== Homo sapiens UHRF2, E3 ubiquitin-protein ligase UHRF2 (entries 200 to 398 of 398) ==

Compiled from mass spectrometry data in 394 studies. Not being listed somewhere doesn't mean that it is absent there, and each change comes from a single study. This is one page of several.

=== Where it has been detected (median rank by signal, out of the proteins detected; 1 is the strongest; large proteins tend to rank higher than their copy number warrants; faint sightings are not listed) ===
* HaCaT cells (Homo sapiens with Human alphaherpesvirus 1): rank 3800 of 5800 (1 study)
* lung: rank 5000 of 9800 (2 studies, 4400 to 5600)
* pericytes (Homo sapiens with Severe acute respiratory syndrome coronavirus 2): rank 4100 of 6500 (1 study)
* pericytes (Homo sapiens with Human immunodeficiency virus 1 with Severe acute respiratory syndrome coronavirus 2): rank 4100 of 6500 (1 study)
* tumor pericytes: rank 3800 of 5600 (1 study)
* double-positive cells: rank 3900 of 5800 (1 study)
* Merkel cell carcinoma xenograft tumor (Homo sapiens with Mus musculus): rank 5300 of 11000 (1 study)
* A549-ACE2 cells (Homo sapiens with Severe acute respiratory syndrome coronavirus 2): rank 4100 of 6300 (1 study)
* induced neurons: rank 4500 of 7600 (3 studies, 4200 to 5600)
* lentoid bodies: rank 4800 of 8700 (1 study)
* DKFZ-BT66 cells: rank 3900 of 5700 (1 study)
* SKM-1 cells: rank 4000 of 6000 (1 study)
* DLD-1 cells: rank 4600 of 8100 (2 studies, 3500 to 5800)
* pancreas: rank 4100 of 6400 (1 study)
* SK-BR-3 cells: rank 3900 of 5700 (2 studies, 3800 to 3900)
* vertebra: rank 3900 of 5700 (1 study)
* liver sinusoidal endothelial cells: rank 4300 of 6800 (1 study)
* UT-7 cells: rank 4000 of 5900 (1 study)
* bone marrow mesenchymal stem cells: rank 4400 of 7100 (1 study)
* HPAC cells: rank 4100 of 6100 (1 study)
* MDA-MB-231 cells: rank 4200 of 6600 (9 studies, middle half 2800 to 5000)
* MCF10A cells: rank 4400 of 7200 (5 studies, 3500 to 5000)
* colon cancer cells: rank 4100 of 6100 (1 study)
* PEO1 cells: rank 4100 of 6300 (1 study)
* placenta barrier model: rank 4400 of 7000 (1 study)
* soleus muscle: rank 4000 of 5800 (1 study)
* prostate cancer cells: rank 4800 of 8400 (2 studies, 4400 to 5200)
* A549-ACE2 cells (Homo sapiens with Severe acute respiratory syndrome-related coronavirus): rank 4000 of 5700 (1 study)
* HEK293 Flp-In cells: rank 4800 of 8400 (1 study)
* SK-N-BE(2) cells: rank 4300 of 6600 (2 studies, 3300 to 5200)
* MEL202 R625G-DEG cells: rank 4700 of 7900 (1 study)
* foreskin fibroblasts: rank 4500 of 7200 (1 study)
* fibroblasts (Homo sapiens with Murine respirovirus): rank 4600 of 7300 (1 study)
* Calu-3 cells (Homo sapiens with Severe acute respiratory syndrome coronavirus 2): rank 4600 of 7400 (2 studies, 4300 to 5000)
* LS1034 cells: rank 4800 of 7900 (1 study)
* NCI-H292 cells: rank 4100 of 6000 (1 study)
* HAP1 cells: rank 4500 of 7000 (4 studies, 3800 to 4900)
* T-REx-293 cells: rank 5100 of 8900 (1 study)
* iPSC-derived midbrain progenitor cells: rank 4400 of 6700 (1 study)
* MCF7 and T47D cells: rank 4600 of 7400 (1 study)
* U-87 MG cells: rank 4800 of 7900 (2 studies, 4600 to 5000)
* BE(2)-C cells: rank 4700 of 7400 (1 study)
* RPMI-8226 cells: rank 4200 of 6200 (2 studies, 3300 to 5200)
* SK-MEL-147 cells: rank 4800 of 8000 (1 study)
* articular chondrocytes: rank 4600 of 7200 (1 study)
* VL-17A cells: rank 4200 of 6100 (1 study)
* OVCAR-3 cells: rank 5000 of 8700 (2 studies, 4100 to 6000)
* LNCaP AI cells: rank 4500 of 6700 (1 study)
* VCaP cells: rank 4600 of 7100 (1 study)
* Ishikawa cells: rank 4500 of 6800 (1 study)
* patient-derived tumoroids: rank 4400 of 6600 (1 study)
* mammary xenograft tumor (Homo sapiens with Mus musculus): rank 4900 of 8100 (1 study)
* HaCaT cells: rank 5000 of 8400 (3 studies, 3900 to 6000)
* U1 cells (Homo sapiens with Human immunodeficiency virus 1): rank 4400 of 6400 (1 study)
* dermal microvascular endothelial cells: rank 4400 of 6500 (1 study)
* GAMG cells: rank 4500 of 6600 (1 study)
* LPS141 cells: rank 5000 of 8200 (1 study)
* OECM-1 cells: rank 4600 of 6700 (1 study)
* neural stem cells: rank 5100 of 8400 (2 studies, 4300 to 6000)
* Huh7 cells (Homo sapiens with SARS coronavirus): rank 4500 of 6500 (1 study)
* HT-29 cells: rank 5100 of 8300 (4 studies, 4000 to 5800)
* KYSE-270 cells: rank 5100 of 8300 (1 study)
* KCNR cells: rank 5300 of 8700 (1 study)
* U2OS cells: rank 4900 of 7400 (5 studies, 2800 to 6400)
* OVCAR-8 cells: rank 4600 of 6600 (1 study)
* osteosarcoma cells: rank 4800 of 7100 (1 study)
* NCI-H1975 cells: rank 5100 of 7900 (1 study)
* Huh7 cells (Homo sapiens with MERS coronavirus): rank 4800 of 6900 (1 study)
* SNU-C5 cells: rank 5100 of 8000 (1 study)
* melanoma cells: rank 5000 of 7400 (1 study)
* kidney tubular epithelial cells: rank 5500 of 9200 (1 study)
* SNU-C5 cells (Homo sapiens with Escherichia coli): rank 5500 of 9100 (1 study)
* HMy2.C1R cells: rank 5100 of 7700 (1 study)
* giant cell tumor of bone cells: rank 4900 of 7000 (1 study)
* IMR-90 cells: rank 5000 of 7500 (1 study)
* iPSC-derived retinal pigment epithelium: rank 5100 of 7600 (1 study)
* cultured cancer cells: rank 5400 of 8300 (1 study)
* MAST109 cells: rank 5500 of 8700 (1 study)
* NCI-H2030 cells: rank 5300 of 7900 (1 study)
* colorectal tumor: rank 6100 of 10000 (1 study)
* Mast97 cells: rank 6000 of 8700 (1 study)

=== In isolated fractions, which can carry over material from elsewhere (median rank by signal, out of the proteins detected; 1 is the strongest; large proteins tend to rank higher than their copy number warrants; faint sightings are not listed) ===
* RPE1 cells, chromatin: rank 600 of 4600 (1 study)
* REH cells, nucleus: rank 380 of 1400 (1 study)
* Huh7 cells, nucleus: rank 1200 of 4200 (1 study)
* HEK293 cells, chromatin: rank 1200 of 4500 (1 study)
* engineered vascular tissue, ECM-enriched extract (guanidine): rank 2200 of 7800 (1 study)

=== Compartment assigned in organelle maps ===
* nucleus: NCI-H1568 cells, NCI-H1975 cells, NCI-H2009 cells, NCI-H727 cells, HEK293 cells, iNeurons
* nucleosol: HCC827 cells, MCF7 cells, NCI-H322 cells
* chromatin: THP-1 cells, A549 cells

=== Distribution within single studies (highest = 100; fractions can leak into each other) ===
* thyroid cancer cells 100, upper aerodigestive tract cancer cell lines 69, biliary tract cancer cell lines 68, bone cancer cell lines 66, down to autonomic ganglia cancer cell lines 33
* HCC1954 cells 100, HCC70 cells 88, HCC1187 cells 74, BT-549 cells 71, down to LCC2 cells 40
* HCC38 cells 100, SUM149PT cells 79, BT-20 cells 49, T47D cells 45, down to HCC1419 cells 39
* HCC2157 cells 100, BT-549 cells 61, HCC1937 cells 56, HCC1599 cells 45, down to MDA-MB-468 cells 34
* embryoid bodies 100, embryonic stem cells 83, foreskin fibroblasts 57
* SET-2 cells 100, THP-1 cells 97, NB4 cells 97, KG-1a cells 90, down to Kasumi-1 cells 17
* COG-LL-394h cells 100, 380 cells 90, PEER cells 75, ALL-SIL cells 70, down to COG-LL-332h cells 30
* SU.86.86 cells 100, KYSE-270 cells 42, TT cells 20, COR-L24 cells 14
* induced pluripotent stem cells 100, HUVEC 85, iPSC-derived endothelial cells 33
* CAL-33 cells 100, Jurkat cells 88, SK-N-AS cells 40, HEK293T cells 26
* RPE1 cells 100, HCT116 cells 71, U2OS cells 42, HEK293T cells 42
* BLM cells 100, SK-MEL-2 cells 83, MCF7 cells 69, SK-MEL-147 cells 61, down to K562 cells 35
* MIA PaCa-2 cells 100, SW1990 cells 82, HPAC cells 43, Panc 10.05 cells 26, down to AsPC-1 cells 2
* astrocytes 100, GIN28 cells 46, GIN31 cells 44, GIN8 cells 43
* fractions of neural stem cells: nucleus 100, whole 23, cytosol 5
* MOLM-16 cells 100, NOMO-1 cells 88, K562 cells 35

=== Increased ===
* embryoid bodies differentiated from human hi12 iPSCs vs human hi12 induced pluripotent stem cells | embryoid bodies vs iPSCs | 1.6× (n=3)
* crude chromatin fraction of human HEK293 cells | heat shock vs control | 2.6× (n=3)
* crude chromatin fraction of human HEK293 cells | heat shock followed by recovery vs control | 2.3× (n=3)
* human HMC3 microglial cells | Torin2 (24 h) vs DMSO | 2.2× (n=3)
* human induced pluripotent stem cells 201B7 vs human dermal fibroblasts HDF1388 in culture | iPSC 201B7 vs parental dermal fibroblasts | 2.7× (n=3)
* human K029A melanoma cells | chronic BRAF-inhibitor resistant vs parental, both DMSO-treated | 2.1× (n=3)
* human LNCaP prostate cancer cells vs human RWPE-1 benign prostate epithelial cells | LNCaP prostate cancer cells vs benign RWPE-1 cells, both in MEM | 2.4× (n=3)
* early-stage non-small cell lung cancer tumours | large cell neuroendocrine carcinoma vs adenocarcinoma | 1.8× (n=10)
* human PaTu-8902 pancreatic cancer cells | 5 uM brequinar (24 h) vs DMSO | 1.4× (n=3)
* human PaTu-8902 pancreatic cancer cells | 500 nM brequinar (7 days) vs DMSO | 1.8× (n=3)
* human PaTu-8902 pancreatic cancer cells | 5 uM brequinar (7 days) vs DMSO | 2× (n=3)
* human PaTu-8988T pancreatic cancer cells | 5 uM brequinar (24 h) vs DMSO | 1.7× (n=3)
* human PC3 prostate cancer cells vs human RWPE-1 benign prostate epithelial cells | PC3 prostate cancer cells vs benign RWPE-1 cells, both in MEM | 2.3× (n=3)
* human naive pluripotent stem cells differentiated in 2D culture toward trophectoderm | 2% DMSO vs N2B27 medium without DMSO | 2.2×
* human U937 promonocytic cells | DON vs untreated | 1.3× (n=3)
* human U937 promonocytic cells | DON plus prostratin vs untreated | 1.3× (n=3)

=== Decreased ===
* BRAF-inhibitor-resistant human A375R melanoma cells selected with PLX4032 | CR-1-31-B (10 nM, 36 h) vs DMSO | 1.8× (n=4)
* human A549 cells | NS1 G184R vs NS1 G184 virus (dsRNA-binding mutant, F103/M106 background) | 1.6× (n=6)
* primary B cells isolated from human peripheral blood and cultured | EBV infection (2 days) vs uninfected | 1.9× (n=3)
* primary B cells isolated from human peripheral blood and cultured | EBV infection (4 days) vs uninfected | 2.5× (n=3)
* primary B cells isolated from human peripheral blood and cultured | EBV infection (7 days) vs uninfected | 2.3× (n=3)
* primary B cells isolated from human peripheral blood and cultured | EBV infection (14 days) vs uninfected | 2.1× (n=3)
* primary B cells isolated from human peripheral blood and cultured | EBV infection (28 days) vs uninfected | 2.1× (n=3)
* human cerebral organoids derived from stem cells | day 70 vs day 0 of differentiation | 1.3× (n=4)
* human cerebral organoids derived from stem cells | day 120 vs day 0 of differentiation | 1.4× (n=4)
* primary chronic lymphocytic leukemia B cells from peripheral blood of patients, cultured ex vivo | 96 h after BCR stimulation vs before stimulation | 1.6× (n=6)
* 10-week cortical organoids differentiated from human induced pluripotent stem cells vs human induced pluripotent stem cells (UCLiOO017-A-1 line) | cortical organoids (IDMA medium) vs undifferentiated iPSCs | 19× (n=3)
* 10-week cortical organoids differentiated from human induced pluripotent stem cells vs human induced pluripotent stem cells (UCLiOO017-A-1 line) | cortical organoids (BrainPhys medium) vs undifferentiated iPSCs | 9.5× (n=3)
* adipocytes differentiated in culture from stromal vascular fraction cells of human subcutaneous adipose tissue | rosiglitazone vs solvent control | 3.7× (n=7)
* human DU145 prostate cancer cells | menadione vs untreated | 1.7× (n=4)
* human HCT116 colorectal cancer cells | BRG1 knockout after 8 months vs early time point | 1.5× (n=2)
* human HEK293T cells | DMAC1 knockout vs wild type | 1.8× (n=3)
* human HT-1080 fibrosarcoma cells | elesclomol with CuCl2 vs vehicle (DMSO) | 1.4× (n=3)
* proliferative early-passage human IMR90 lung fibroblasts | Inflachromene (5 days) vs untreated | 2× (n=3)
* H9 human embryonic stem cells differentiating into induced neurons by NGN2 induction | day 4 vs day 0 of neuronal differentiation | 1.7× (n=2)
* H9 human embryonic stem cells differentiating into induced neurons by NGN2 induction | day 6 vs day 0 of neuronal differentiation | 1.7× (n=2)
* H9 human embryonic stem cells differentiating into induced neurons by NGN2 induction | day 8 vs day 0 of neuronal differentiation | 1.4× (n=2)
* H9 human embryonic stem cells differentiating into induced neurons by NGN2 induction | day 10 vs day 0 of neuronal differentiation | 1.6× (n=2)
* H9 human embryonic stem cells differentiating into induced neurons by NGN2 induction | day 12 vs day 0 of neuronal differentiation | 1.7× (n=2)
* human iPSC-derived cells carrying doxycycline-inducible NGN2, cultured feeder-free | day 7 of neuronal induction vs undifferentiated iPSCs | 1.6× (n=3)
* human iPSC-derived cells carrying doxycycline-inducible NGN2, cultured feeder-free | day 14 of neuronal induction vs undifferentiated iPSCs | 2× (n=3)
* human iPSC-derived cardiomyocytes | day 60 vs day 5 of maturation, cTnC D65A mutant | 3.1× (n=3)
* human iPSC-derived endothelial cells vs human induced pluripotent stem cells | iPSC-derived endothelial cells (day 21) vs undifferentiated iPSCs | 2.6× (n=3)
* human induced pluripotent stem cells differentiated into keratinocytes in culture | day 17 of differentiation vs day 0 | 1.5× (n=5)
* human KOLF2.1J iPSCs differentiated into neurons in culture | day 7 of neuronal differentiation vs undifferentiated iPSCs | 1.6× (n=5)
* human KOLF2.1J iPSCs differentiated into neurons in culture | day 10 of neuronal differentiation vs undifferentiated iPSCs | 2.2× (n=5)
* human KOLF2.1J iPSCs differentiated into neurons in culture | day 14 of neuronal differentiation vs undifferentiated iPSCs | 2.2× (n=5)
* human KOLF2.1J iPSCs differentiated into neurons in culture | day 21 of neuronal differentiation vs undifferentiated iPSCs | 2.6× (n=5)
* human KOLF2.1J iPSCs differentiated into neurons in culture | day 28 of neuronal differentiation vs undifferentiated iPSCs | 2.4× (n=5)
* human Ff-I01 iPSCs differentiated into hepatocyte-like cells in 2D culture | day 4 of differentiation vs day 0 iPSCs | 1.4× (n=2)
* human Ff-I01 iPSCs differentiated into hepatocyte-like cells in 2D culture | day 7 of differentiation vs day 0 iPSCs | 1.4× (n=3)
* human Ff-I01 iPSCs differentiated into hepatocyte-like cells in 2D culture | day 13 of differentiation vs day 0 iPSCs | 2× (n=3)
* human Ff-I01 iPSCs differentiated into hepatocyte-like cells in 2D culture | day 17 of differentiation vs day 0 iPSCs | 2.2× (n=2)
* human Ff-I01 iPSCs differentiated into hepatocyte-like cells in 2D culture | day 21 of differentiation vs day 0 iPSCs | 2.6× (n=3)
* immortalized human KM155C25 skeletal muscle satellite cells | differentiation day 2 (48 h) vs proliferating myoblasts (day -1) | 1.4× (n=3)
* immortalized human KM155C25 skeletal muscle satellite cells | differentiation day 3 (72 h) vs proliferating myoblasts (day -1) | 1.6× (n=3)
* immortalized human KM155C25 skeletal muscle satellite cells | differentiation day 4 (96 h) vs proliferating myoblasts (day -1) | 1.6× (n=3)
* human MDA-MB-231 breast cancer cells | palbociclib (7 days) vs DMSO, in serum-containing medium | 1.6× (n=2)
* human MDA-MB-231 breast cancer cells | palbociclib (7 days) vs DMSO, serum-free medium for the last 24 h | 1.5× (n=3)
* primary human myotubes differentiated in culture from skeletal muscle myoblasts in serum-free medium | day 10 vs day 1 of differentiation, without IGF1 | quantified only in -IGF1 day 1 (n=4)
* pancreatic cells differentiated in vitro from human embryonic stem cell line HUES8 | day 59 duct-like organoids vs day 13 pancreatic progenitors | 1.5× (n=3)
* human ReNcell neural stem cells differentiated into neurons | day 3 vs day 0 of neuronal induction, 2D culture | 1.4× (n=2)
* human ReNcell neural stem cells differentiated into neurons | day 8 vs day 0 of neuronal induction, 2D culture | 2× (n=2)
* human ReNcell neural stem cells differentiated into neurons | day 18 vs day 0 of neuronal induction, 2D culture | 2.1× (n=2)
* human ReNcell neural stem cells differentiated into neurons | day 3 vs day 0 of neuronal induction, 3D culture | 1.8× (n=2); this study has 2 more such comparisons
* human RPE1 cells arrested in G1 with palbociclib | palbociclib alone (enlarged) vs palbociclib plus Torin1 for 6 days | 1.9× (n=3)
* human SH-SY5Y neuroblastoma cells | FT671 vs DMSO, undifferentiated | 11× (n=3)
* human SH-SY5Y neuroblastoma cells | differentiation for 10 days vs undifferentiated, wild type | 2.2× (n=3)
* PMA-differentiated human THP-1 macrophages vs human THP-1 cells | PMA-differentiated M0 macrophages vs undifferentiated THP-1 monocytes | 2.4× (n=3)
* human WI-38 fibroblast cells | aging vs control | 2.1×

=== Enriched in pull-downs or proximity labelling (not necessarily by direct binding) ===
* chromatin immunoprecipitates from doxycycline-induced human H9-TCF7L1 embryonic stem cells | anti-FLAG (FLAG-TCF7L1) pull-down vs IgG control | quantified only in FLAG-TCF7L1 (n=3)
* antisense-oligonucleotide pull-downs from UV-crosslinked human umbilical vein endothelial cell (HUVEC) lysate | PCAT19 antisense oligonucleotide pull-down vs scrambled oligonucleotide control | 7.8× (n=6)

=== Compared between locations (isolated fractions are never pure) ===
* Homo sapiens CD4+ T cells | nucleus vs cytosol, resting cells | 6.2× higher (n=3)
* laser-microdissected epithelial cells from human fallopian tube lesions and high-grade serous carcinoma | FOXJ1-positive vs FOXJ1-negative epithelium | 1.7× lower (n=25)
* Homo sapiens | foreskin fibroblasts vs H9 embryonic stem cells | 1.4× lower (n=3)
* Homo sapiens | immortalized HCMEC/D3 cells vs primary HBMVEC | 2.3× higher (n=3)
* Homo sapiens | HT-29 cells vs iPSCs | 1.3× lower (n=3)
* human neural stem cells | nucleus vs whole cell input | 4.2× higher (n=4)
* human neural stem cells | nucleus vs cytosol | 18× higher (n=4)
* Homo sapiens | RKO cells vs iPSCs | 1.4× lower (n=3)

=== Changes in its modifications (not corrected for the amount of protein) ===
* S667 phosphorylation (Q96PU4): human cardiac myocytes (HCM) in culture | 10% serum (10 min) vs untreated | 3.5× lower (n=4)
* S667 phosphorylation (Q96PU4): human DLD-1 cells | 10% serum (10 min) vs untreated | 2.6× lower (n=4)
* S667 phosphorylation (Q96PU4): human ML-1 cells | 10% serum (10 min) vs untreated | 2.4× lower (n=4)
* S667 phosphorylation (Q96PU4): human retinal pigment epithelial cells | USP7 inhibitor (2 h) vs untreated | 1.6× lower (n=3)
* S667 phosphorylation (Q96PU4): human retinal pigment epithelial cells | USP7 inhibitor (4 h) vs untreated | 1.7× lower (n=2)
* S667 phosphorylation (Q96PU4): human RPE1 epithelial cells | DYRK1B-SFB overexpression (doxycycline, 36 h) vs DYRK1B control line | 1.7× lower (n=2)
* S667 phosphorylation (Q96PU4): human RPE-1 retinal pigment epithelial cells | DYRK1A(WT)-SFB overexpression vs parental | 1.4× lower (n=4)
* S667 phosphorylation (Q96PU4): human pluripotent stem cells differentiating into cerebral organoids | 8 days vs 0 min of differentiation | 1.8× lower (n=4)
* S683 phosphorylation (Q96PU4): human RPE-1 retinal pigment epithelial cells | DYRK1A(WT)-SFB overexpression vs parental | 1.8× lower (n=4)
* S683 phosphorylation (Q96PU4): human RPE-1 retinal pigment epithelial cells | kinase-dead DYRK1A(K188R)-SFB vs wild-type DYRK1A-SFB overexpression | 1.6× higher (n=4)
* S93 phosphorylation (Q96PU4): human OVCAR5 ovarian cancer cells | cisplatin for 24 h vs untreated, V5-CT45 cells | 2.7× lower (n=4)
* S95 phosphorylation (Q96PU4): human MIA PaCa-2 pancreatic cancer cells | MRTX1257 (24 h) vs DMSO | 1.4× lower (n=4)
* S95 phosphorylation (Q96PU4): human OVCAR5 ovarian cancer cells | cisplatin for 24 h vs untreated, V5-CT45 cells | 2.8× lower (n=4)
* S95 phosphorylation (Q96PU4): human pluripotent stem cells differentiating into cerebral organoids | 8 days vs 0 min of differentiation | 1.8× lower (n=4)